# RAB11FIP1 – RAB11 family interacting protein 1 in Chlorocebus sabaeus

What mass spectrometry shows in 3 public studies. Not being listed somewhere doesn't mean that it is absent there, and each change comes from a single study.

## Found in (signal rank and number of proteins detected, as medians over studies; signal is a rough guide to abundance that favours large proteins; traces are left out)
- COS-7 cells — #1800 of 7900 (1 study)
- Vero E6 cells (Chlorocebus sabaeus with Severe acute respiratory syndrome coronavirus 2) — #2100 of 5200 (2 studies, 820 to 3300)
- Vero E6 cells — #2300 of 5100 (2 studies, 960 to 3700)